# Homo sapiens EIF6 – Eukaryotic translation initiation factor 6 (entries 1 to 245 of 1226)

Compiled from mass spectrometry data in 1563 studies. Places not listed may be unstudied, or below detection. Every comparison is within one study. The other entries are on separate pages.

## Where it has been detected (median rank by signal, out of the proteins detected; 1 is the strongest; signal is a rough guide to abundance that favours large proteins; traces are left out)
- SK-MEL-2 cells	rank 85 of 6600 (1 study)
- EGI-1 cells	rank 130 of 5800 (1 study)
- A375R cells	rank 160 of 5600 (1 study)
- OVSAHO cells	rank 150 of 5000 (1 study)
- colon cancer cells	rank 160 of 6100 (1 study)
- epithelial cells	rank 110 of 2900 (1 study)
- SW1463 cells	rank 200 of 8600 (1 study)
- LP-1 cells	rank 200 of 8100 (1 study)
- OPM-2 cells	rank 200 of 8100 (1 study)
- OV81.2 cells	rank 190 of 7200 (1 study)
- HMC3 cells	rank 210 of 8100 (2 studies, 180 to 230)
- DU145 cells	rank 190 of 6200 (2 studies, 190 to 200)
- H1299 cells	rank 210 of 7300 (3 studies, 120 to 390)
- LX-2 cells	rank 210 of 7300 (2 studies, 140 to 280)
- OV231 cells	rank 210 of 7200 (1 study)
- jejunal enteroids	rank 220 of 6700 (1 study)
- limbal epithelial stem cells	rank 170 of 4100 (1 study)
- JHOC-5 cells	rank 230 of 6900 (2 studies, 220 to 240)
- HUVEC-CS cells	rank 220 of 5900 (1 study)
- aortic smooth muscle cells	rank 210 of 5300 (1 study)
- A1847 cells	rank 190 of 4400 (1 study)
- WPMY-1 cells	rank 160 of 3100 (1 study)
- HEK293 Flp-In cells	rank 280 of 8400 (1 study)
- ES-2 cells	rank 230 of 4800 (1 study)
- HGEK-16 gingival keratinocytes (Homo sapiens with Aggregatibacter aphrophilus)	rank 190 of 3300 (1 study)
- QBI-293 cells	rank 280 of 7000 (1 study)
- SK-BR-3 cells	rank 250 of 5600 (3 studies, 160 to 2400)
- OVCAR-3 cells	rank 290 of 7300 (3 studies, 210 to 520)
- LPS141 cells	rank 280 of 6600 (1 study)
- MFM223 and MDA-MB-231 cells	rank 290 of 6900 (1 study)
- Flp-In 293 cells	rank 310 of 7700 (1 study)
- KM12C cells	rank 300 of 6800 (1 study)
- bone marrow mesenchymal progenitor cells	rank 220 of 3500 (1 study)
- A375 cells	rank 280 of 5600 (16 studies, middle half 190 to 400)
- IMR-90 cells	rank 320 of 7500 (1 study)
- BT-474 cells	rank 290 of 5800 (4 studies, 78 to 2300)
- Huh7 cells (Homo sapiens with Poliovirus)	rank 160 of 1800 (1 study)
- OE33 cells	rank 260 of 4600 (2 studies, 210 to 310)
- PEO1 cells	rank 300 of 6300 (1 study)
- KM12SM cells	rank 310 of 6700 (1 study)
- LN-229 cells	rank 210 of 2900 (1 study)
- HGEK-16 gingival keratinocytes (Homo sapiens with Aggregatibacter aphrophilus with Aggregatibacter actinomycetemcomitans)	rank 220 of 3300 (1 study)
- hTERT RPE-1 cells	rank 330 of 7100 (3 studies, 200 to 1100)
- NCI-H23 cells	rank 290 of 5400 (2 studies, 140 to 440)
- SW1990 cells	rank 330 of 7000 (1 study)
- HPDE cells	rank 200 of 2500 (1 study)
- HepAD38 cells	rank 260 of 4400 (1 study)
- SK-MEL-147 cells	rank 360 of 8000 (1 study)
- jejunal mucosa	rank 320 of 6400 (1 study)
- PSN1 cells	rank 380 of 8900 (1 study)
- BE(2)-C cells	rank 300 of 5400 (2 studies, 250 to 340)
- A431 cells	rank 320 of 6200 (4 studies, 38 to 490)
- NCI-H2030 cells	rank 310 of 5600 (2 studies, 200 to 420)
- GAMG cells	rank 350 of 7000 (2 studies, 280 to 420)
- AC16 cells	rank 330 of 6500 (2 studies, 320 to 340)
- HFE cells	rank 170 of 1700 (1 study)
- EA.hy926 cells	rank 380 of 7900 (2 studies, 230 to 530)
- cardiac endothelial cells	rank 390 of 8400 (1 study)
- SW620 cells	rank 300 of 5000 (6 studies, 160 to 1600)
- BLM cells	rank 380 of 7700 (1 study)
- HD-MB03 cells	rank 290 of 4300 (2 studies, 290 to 300)
- epidermis of skin equivalent	rank 270 of 3700 (1 study)
- SW480 cells	rank 360 of 6500 (9 studies, middle half 270 to 540)
- lung endothelial cells	rank 410 of 8500 (1 study)
- LN-18 cells	rank 210 of 2300 (1 study)
- lung adenocarcinoma cells	rank 340 of 5600 (3 studies, 230 to 2800)
- choroid plexus organoids	rank 360 of 6300 (1 study)
- MelJuSo cells	rank 320 of 5000 (2 studies, 270 to 380)
- brain endothelial cells	rank 420 of 8500 (1 study)
- SK-N-BE(2)-C cells	rank 320 of 4700 (1 study)
- MOLM-13 cells	rank 320 of 4800 (4 studies, 240 to 840)
- N/TERT keratinocytes	rank 320 of 4700 (1 study)
- HGEK-16 gingival keratinocytes (Homo sapiens with Aggregatibacter actinomycetemcomitans)	rank 270 of 3300 (1 study)
- HEK293T cells (Homo sapiens with Severe acute respiratory syndrome coronavirus 2)	rank 340 of 5200 (1 study)
- stratum corneum	rank 280 of 3500 (1 study)
- T24 cells	rank 310 of 4400 (4 studies, 120 to 1100)
- NCI-H1650 cells	rank 270 of 3300 (1 study)
- HBEC3-KT cells	rank 320 of 4600 (1 study)
- RCC4 cells	rank 380 of 6300 (1 study)
- Huh7 cells (Homo sapiens with Zika virus)	rank 200 of 1800 (1 study)
- T-REx-293 cells	rank 400 of 7100 (2 studies, 350 to 460)
- NLF cells	rank 290 of 3600 (1 study)
- kidney endothelial cells	rank 450 of 8500 (1 study)
- Merkel cell carcinoma xenograft tumor (Homo sapiens with Mus musculus)	rank 500 of 11000 (1 study)
- hepatocyte-like cells	rank 280 of 3300 (1 study)
- patient-derived tumoroids	rank 400 of 6600 (1 study)
- H441 cells	rank 430 of 7600 (3 studies, 270 to 1100)
- liver endothelial cells	rank 460 of 8400 (1 study)
- pancreatic cancer cells	rank 390 of 6300 (3 studies, 71 to 2000)
- Panc-1 cells	rank 370 of 5600 (8 studies, middle half 330 to 420)
- jejunal enterocytes	rank 390 of 6200 (1 study)
- intrahepatic cholangiocarcinoma cell lines	rank 260 of 2700 (1 study)
- blood outgrowth endothelial cells	rank 460 of 8300 (1 study)
- H4 cells	rank 360 of 5100 (1 study)
- NBL-S cells	rank 320 of 3900 (1 study)
- HepG2 cells	rank 380 of 5700 (22 studies, middle half 260 to 520)
- cultured cancer cells	rank 460 of 8300 (1 study)
- skin tumor	rank 410 of 6500 (1 study)
- keratinocytes	rank 330 of 4100 (6 studies, 170 to 660)
- sweat	rank 160 of 920 (2 studies, 150 to 160)
- liver metastasis	rank 430 of 7000 (1 study)
- HMEC-1 cells	rank 300 of 3300 (1 study)
- Huh-7 Lunet cells	rank 270 of 2700 (1 study)
- HEK293A cells	rank 350 of 4400 (1 study)
- SNU-387 cells	rank 430 of 6300 (2 studies, 280 to 570)
- NCH82 cells	rank 280 of 2600 (1 study)
- trophectoderm-like cells	rank 510 of 8600 (1 study)
- AsPC-1 cells	rank 340 of 4000 (3 studies, 330 to 460)
- MEG-01 cells	rank 470 of 7300 (2 studies, 460 to 470)
- HGEK-16 gingival keratinocytes	rank 300 of 3100 (1 study)
- HT-1080 cells	rank 390 of 5000 (5 studies, 220 to 1100)
- olfactory neuroepithelial cells	rank 300 of 2900 (1 study)
- LS1034 cells	rank 500 of 7900 (1 study)
- prostate cancer cells	rank 480 of 7100 (3 studies, 310 to 950)
- cholangiocytes	rank 490 of 7500 (1 study)
- pancreatic ductal adenocarcinoma cells	rank 220 of 1400 (1 study)
- AGS cells	rank 410 of 5300 (3 studies, 370 to 430)
- Huh7 cells	rank 480 of 6900 (13 studies, middle half 290 to 780)
- HMy2.C1R cells	rank 510 of 7700 (1 study)
- bronchial epithelial cells (Homo sapiens with Severe acute respiratory syndrome-related coronavirus)	rank 430 of 5400 (1 study)
- HT-29 cells	rank 490 of 7100 (6 studies, 270 to 1700)
- ChiPS4 cells	rank 360 of 3900 (1 study)
- K562 cells	rank 450 of 5900 (24 studies, middle half 330 to 850)
- skin dermal-epidermal junction	rank 180 of 920 (1 study)
- MV4-11 cells	rank 470 of 6300 (6 studies, 380 to 870)
- SU-DIPGXIII cells	rank 300 of 2600 (1 study)
- iPSC-derived cardiomyocyte differentiation culture	rank 390 of 4400 (1 study)
- HAP1 cells	rank 500 of 7000 (12 studies, middle half 340 to 1200)
- A431/CCKBR cells	rank 360 of 3500 (1 study)
- skin organoid epidermis	rank 500 of 7100 (1 study)
- B cells	rank 270 of 2000 (1 study)
- 1321N1 cells	rank 630 of 11000 (1 study)
- CuFi-5 cells	rank 370 of 3700 (1 study)
- SCaBER cells	rank 450 of 5400 (1 study)
- neural stem cells	rank 560 of 8400 (2 studies, 470 to 660)
- HEL cells	rank 460 of 5500 (1 study)
- LS174T cells	rank 430 of 4700 (2 studies, 380 to 480)
- gastric cancer cell lines	rank 540 of 7500 (1 study)
- Ramos cells	rank 420 of 4500 (5 studies, 380 to 710)
- RD cells	rank 560 of 7700 (2 studies, 280 to 840)
- lymphoma cell lines	rank 600 of 9100 (1 study)
- MKN cells	rank 300 of 2200 (1 study)
- NCI-H1975 cells	rank 470 of 5500 (2 studies)
- organotypic epidermis	rank 530 of 6700 (1 study)
- A549 cells (Homo sapiens with Severe acute respiratory syndrome coronavirus 2)	rank 410 of 4100 (4 studies, 300 to 1700)
- microglia	rank 550 of 7200 (1 study)
- A549 cells (Homo sapiens with Influenza B virus)	rank 480 of 5300 (1 study)
- HCT116 cells	rank 470 of 5100 (34 studies, middle half 300 to 770)
- HPAF-II cells	rank 340 of 2700 (3 studies, 170 to 850)
- SCC61 cells	rank 380 of 3300 (1 study)
- brain organoids (Homo sapiens with Oropouche virus)	rank 480 of 5200 (1 study)
- OVCAR-8 cells	rank 520 of 6000 (3 studies, 350 to 2200)
- EBC-1 cells	rank 470 of 5000 (2 studies, 260 to 680)
- LM3 cells	rank 480 of 5300 (1 study)
- SH-SY5Y cells	rank 560 of 7100 (16 studies, middle half 430 to 1200)
- NCI-H838 cells	rank 380 of 3100 (1 study)
- SUIT-2.028 cells	rank 280 of 1700 (1 study)
- NIH:OVCAR-3 cells	rank 470 of 4900 (1 study)
- bronchial epithelial cells (Homo sapiens with Severe acute respiratory syndrome coronavirus 2)	rank 500 of 5400 (1 study)
- Caco-2 cells	rank 460 of 4500 (7 studies, 170 to 1600)
- VL-17A cells	rank 530 of 6100 (1 study)
- colorectal cancer organoids	rank 460 of 4600 (4 studies, 210 to 660)
- blastocyst	rank 520 of 5800 (1 study)
- HSC-6 cells	rank 390 of 3200 (1 study)
- MDA-MB-231 cells	rank 440 of 4100 (40 studies, middle half 270 to 1100)
- 786-O cells	rank 300 of 1900 (2 studies, 230 to 370)
- colorectal adenoma	rank 500 of 5200 (2 studies, 430 to 570)
- SUIT-2 cells	rank 330 of 2300 (2 studies, 280 to 380)
- brain microvascular endothelial cells	rank 490 of 4900 (5 studies, 290 to 670)
- H1688 cells	rank 320 of 2200 (1 study)
- A549-ACE2 cells (Homo sapiens with Severe acute respiratory syndrome-related coronavirus)	rank 530 of 5700 (1 study)
- OECM-1 cells	rank 570 of 6700 (1 study)
- LS180 cells	rank 730 of 11000 (1 study)
- A549 cells	rank 560 of 6200 (30 studies, middle half 460 to 1300)
- LNCaP cells	rank 500 of 5000 (8 studies, middle half 390 to 670)
- adipose-derived stem cells	rank 390 of 3100 (1 study)
- Huh1 cells	rank 540 of 5900 (2 studies, 260 to 830)
- placenta barrier model	rank 600 of 7000 (1 study)
- NT2 cells	rank 560 of 6100 (2 studies, 400 to 720)
- NUGC cells	rank 340 of 2200 (1 study)
- intestinal organoid monolayers (Homo sapiens with microbial community)	rank 570 of 6300 (1 study)
- iPSC-derived midbrain progenitor cells	rank 590 of 6700 (1 study)
- IGROV1 cells	rank 520 of 5200 (1 study)
- Huh7 cells (Homo sapiens with Dengue virus)	rank 310 of 1800 (1 study)
- DLD-1 cells	rank 450 of 3800 (9 studies, middle half 360 to 490)
- SK-HEP-1 cells	rank 440 of 3600 (1 study)
- PL-21 cells	rank 560 of 5700 (1 study)
- pancreatic ductal adenocarcinoma xenograft (Homo sapiens with Mus musculus)	rank 390 of 2800 (1 study)
- trophectoderm stem cells	rank 400 of 3000 (1 study)
- SCC-25 cells	rank 420 of 3300 (1 study)
- articular chondrocytes	rank 630 of 7200 (1 study)
- SKOV3-IP1 cells	rank 600 of 6300 (1 study)
- Panc 10.05 cells	rank 560 of 5500 (1 study)
- OMM2.5 cells	rank 440 of 3400 (1 study)
- HK-2 cells	rank 510 of 4600 (2 studies, 370 to 660)
- mature monocyte-derived dendritic cells (Homo sapiens with human herpesvirus 2)	rank 470 of 3800 (1 study)
- PC-3 cells	rank 580 of 5800 (10 studies, middle half 280 to 700)
- CD8+ CAR-T cells	rank 600 of 6400 (1 study)
- Hs 766T cells	rank 370 of 2400 (2 studies, 350 to 390)
- HUVEC	rank 590 of 6000 (7 studies, 400 to 1200)
- head and neck squamous cell carcinoma tumor	rank 730 of 9200 (1 study)
- HEK293 cells	rank 550 of 5300 (54 studies, middle half 390 to 860)
- MD55A3 cells	rank 670 of 7700 (1 study)
- MIA PaCa-2 cells	rank 540 of 5100 (13 studies, middle half 390 to 790)
- C3A cells	rank 450 of 3400 (1 study)
- leukemic stem/progenitor cells	rank 680 of 7800 (1 study)
- ECRF24 cells	rank 440 of 3300 (1 study)
- coronary artery endothelial cells	rank 480 of 3900 (4 studies, 200 to 640)
- hepatic progenitor cells	rank 450 of 3400 (1 study)
- 3D intestinal model	rank 250 of 1100 (1 study)
- ME-1 cells	rank 590 of 5800 (1 study)
- JeKo-1 cells	rank 580 of 5500 (1 study)
- OCI-AML3 cells	rank 520 of 4300 (3 studies, 340 to 1000)
- induced pluripotent stem cells	rank 670 of 7200 (19 studies, middle half 580 to 880)
- H460 cells	rank 540 of 4800 (2 studies, 410 to 670)
- NCI-H660 cells	rank 770 of 9500 (1 study)
- primary hepatocytes	rank 550 of 4900 (3 studies, 480 to 720)
- HL-60 cells	rank 540 of 4600 (6 studies, 290 to 2200)
- RKO cells	rank 570 of 5200 (9 studies, middle half 500 to 780)
- Huh7 xenograft tumor (Homo sapiens with Mus musculus)	rank 530 of 4400 (1 study)
- embryonic stem cells	rank 670 of 7100 (6 studies, 330 to 3200)
- QH cells	rank 480 of 3500 (1 study)
- BT12 cells	rank 390 of 2400 (1 study)
- NT2-D1 cells	rank 560 of 4800 (1 study)
- bone marrow stromal stem cells	rank 490 of 3700 (1 study)
- MDA-MB-436 cells	rank 330 of 1600 (1 study)
- H226 cells	rank 460 of 3100 (1 study)
- low-grade serous ovarian cancer cells	rank 480 of 3400 (1 study)
- HPAC cells	rank 400 of 2400 (3 studies, 390 to 660)
- SNU-475 cells	rank 270 of 1000 (1 study)
- SUP-T1 cells	rank 430 of 2700 (2 studies, 330 to 530)
- MCF10A cells	rank 490 of 3400 (11 studies, middle half 410 to 570)
- glioma stem cells	rank 700 of 7000 (3 studies, 250 to 1200)
- Caki-1 cells	rank 390 of 2200 (3 studies, 180 to 440)
- peripheral blood leukocytes	rank 530 of 4100 (1 study)
- astrocytes	rank 530 of 4000 (3 studies, 260 to 3100)
- 3D intestinal model (Homo sapiens with Entamoeba histolytica)	rank 290 of 1200 (1 study)
- mobilized peripheral blood CD34+ cells	rank 770 of 8300 (1 study)
- SK-MEL-239 cells	rank 580 of 4700 (1 study)
- RPTEC/TERT1 cells	rank 490 of 3300 (2 studies, 340 to 640)
- naive B cells	rank 490 of 3300 (2 studies, 180 to 790)
- CHLA-266 cells	rank 440 of 2700 (1 study)
- KARPAS-45 cells	rank 490 of 3400 (1 study)
- skin epidermis	rank 130 of 240 (1 study)
- H1975 cells	rank 470 of 3000 (1 study)